# Mus musculus Npr3 (Atrial natriuretic peptide receptor 3) [P70180]

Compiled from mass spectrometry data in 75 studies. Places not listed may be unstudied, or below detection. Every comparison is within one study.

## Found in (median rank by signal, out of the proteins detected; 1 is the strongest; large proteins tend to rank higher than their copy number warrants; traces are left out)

gonadal white adipose tissue	no. 280 of 1000 (1 study)
visceral adipose tissue	no. 750 of 6300 (2 studies, 610 to 900)
mIMCD3 cells	no. 740 of 5400 (1 study)
subcutaneous adipose tissue	no. 900 of 6200 (2 studies, 650 to 1200)
epididymal white adipose tissue	no. 790 of 4800 (5 studies, 540 to 880)
glomeruli	no. 1200 of 9700 (1 study)
lymph node fibroblastic reticular cells	no. 780 of 2800 (1 study)
CLU177 cells	no. 980 of 4100 (1 study)
podocytes	no. 1300 of 5500 (2 studies, 160 to 2400)
gonadal white adipocytes	no. 1500 of 7600 (1 study)
Y1 cells	no. 1000 of 3400 (1 study)
brown adipose tissue	no. 1300 of 5300 (3 studies, 680 to 1400)
right atrium	no. 1400 of 5500 (2 studies, 1000 to 1700)
skin fibroblasts	no. 1600 of 5400 (1 study)
glomerulus	no. 1900 of 6200 (4 studies, 1500 to 2400)
left atrium	no. 1700 of 5300 (2 studies, 1300 to 2200)
embryonic fibroblasts	no. 2000 of 6600 (12 studies, middle half 1500 to 3000)
subcutaneous white adipose tissue	no. 2100 of 6100 (3 studies, 2000 to 3200)
kidney glomerulus	no. 2600 of 8800 (1 study)
cortical astrocytes	no. 2300 of 6500 (1 study)
gonadal adipose tissue	no. 2400 of 6400 (1 study)
lung	no. 2600 of 6800 (10 studies, middle half 2100 to 4100)
pulmonary artery smooth muscle cells	no. 1500 of 2200 (1 study)
cardiac outflow tract	no. 2800 of 6200 (1 study)
lung fibroblasts	no. 3200 of 7100 (1 study)
pelvis	no. 3000 of 6100 (1 study)
fibroblasts	no. 3400 of 7900 (1 study)
heart	no. 3100 of 5900 (4 studies, 2500 to 4900)
calvarial osteoblasts	no. 2900 of 4800 (1 study)
cultured microglia	no. 3800 of 7000 (1 study)
heart left ventricle	no. 3300 of 5000 (1 study)
adipose tissue	no. 3800 of 6500 (1 study)
kidney	no. 5400 of 11000 (1 study)
mammary xenograft tumor (Homo sapiens with Mus musculus)	no. 5100 of 8100 (1 study)
liver	no. 7100 of 11000 (1 study)
brain	no. 7400 of 11000 (1 study)

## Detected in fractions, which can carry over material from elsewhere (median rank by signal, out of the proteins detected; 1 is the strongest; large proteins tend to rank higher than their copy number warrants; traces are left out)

adipocytes, extracellular vesicles	no. 280 of 1800 (1 study)
gonadal white adipocytes, culture medium	no. 880 of 6900 (1 study)

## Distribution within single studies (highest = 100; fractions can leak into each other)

right atrium 100, left atrium 76, right ventricle 1, left ventricle 1
gonadal adipose tissue 100, lung 94, subcutaneous white adipose tissue 58, heart 29, down to kidney 22
fractions of 4T1 cells: motile vesicles 100, 2800 g pellet 64, small extracellular vesicles 44, blebbisomes 28, down to large extracellular vesicles 20

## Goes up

obese vs lean mice, ultracentrifugation-isolated AdEVs, in adipocyte-derived extracellular vesicles from epididymal white adipose tissue of male C57BL/6J mice, isolated by ultracentrifugation: 2.2× (n=4)
obese vs lean mice, SEC-isolated AdEVs, in adipocyte-derived extracellular vesicles from epididymal white adipose tissue of male C57BL/6J mice, isolated by size-exclusion chromatography: 2× (n=4)
high-fat diet vs normal chow diet, in interscapular brown adipose tissue of mice: 5.6× (n=4)
diet-induced obesity (high-fat diet) vs normal chow control, in brown adipose tissue of adult male C57BL/6J mice: 1.7× (n=6)
CYLD-deficient vs wild-type, day 3 of reprogramming, in mouse embryonic fibroblasts and early iPSC colonies during reprogramming with Yamanaka factors: 1.9× (n=3)
CYLD-deficient vs wild-type, day 4 of reprogramming, in mouse embryonic fibroblasts and early iPSC colonies during reprogramming with Yamanaka factors: 3× (n=3)
high-fat diet-induced obesity vs chow-fed control, in inguinal white adipose tissue of adult male C57BL/6J mice: 8.2× (n=5)
CCl4 vs olive oil control, in liver of male C57BL/6 mice: 1.5× (n=3)
14-week-old vs 4-week-old females, in sciatic nerve of C57BL/6J mice: 2.6× (n=3)

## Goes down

Mtch2 siRNA knockdown vs control siRNA, in mitochondria isolated from immortalized mouse brown adipocytes differentiated in culture: 2.1× (n=4)
8 weeks high-fat diet vs 8 weeks regular chow, in epididymal visceral white adipose tissue of mice: 10× (n=5)
4 weeks high-fat diet then 4 weeks chow vs 8 weeks regular chow, in epididymal visceral white adipose tissue of mice: 14× (n=5)
medium from Atg7 knockout adipocytes vs medium from wild type adipocytes, both on high-fat diet, in medium conditioned for 24 h by gonadal white adipose tissue adipocytes from high-fat-diet-fed mice: 2.7× (n=4)
ischemia-reperfusion injury vs sham, both on methionine-deprived diet, in kidney of male mice: 1.5× (n=3)
hepatocyte Tsc1 knockout vs wild type, in livers of adult female mice after 24 h fasting: 1.8× (n=4)
hepatocyte Tsc1 knockout with RagA GTP vs wild type, in livers of adult female mice after 24 h fasting: 1.6× (n=4)
bleomycin (21 days) vs PBS, in wild type, in lung of adult C57BL/6J mice: 1.4× (n=3)
450 mOsm/l medium vs 350 mOsm/l control, both at 37 °C, in quiescent primary lung fibroblasts from mice, grown to confluence in culture: 1.4× (n=2)
RNF185 shRNA knockdown vs empty pLKO vector control, in mouse prostate cancer MPC3 cells: 1.5× (n=3)
imiquimod with vehicle gel vs vehicle gel only, in back skin of adult mice: 3.6× (n=6)
cold (5 °C) vs thermoneutral (30 °C), 3 weeks, in subcutaneous white adipose tissue of male C57BL/6J mice: 4.2× (n=5)

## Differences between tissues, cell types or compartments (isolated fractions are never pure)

MoVes vs small EVs, in extracellular vesicles from mouse 4T1 breast cancer cells: 2.4× higher (n=3)
MoVes vs large EVs, in extracellular vesicles from mouse 4T1 breast cancer cells: 4.1× higher (n=3)
kidney vs brain, in Mus musculus: 2.3× higher (n=2)
left atrium vs left ventricle, in heart tissue of mice: 120× higher (n=3)
lung vs liver, ZT10, in Mus musculus nuclear extract: quantified only in Lung ZT10 (n=3)
podocytes vs endothelial cells, in Mus musculus: quantified only in podocyte (n=5)
right atrium vs right ventricle, in heart tissue of mice: 94× higher (n=3)

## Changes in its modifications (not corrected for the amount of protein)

K520 ubiquitination (K-GG remnant) (P70180): high-fat diet-induced obesity vs lean chow diet, in epididymal white adipose tissue of male C57BL/6J mice: 2.5× higher (n=3)
S531 phosphorylation (P70180): Dp1Tyb (three Dyrk1a copies) vs Dp1Tyb with Dyrk1a reduced to two copies, in embryonic hearts of E13.5 mice: 1.3× lower (n=5)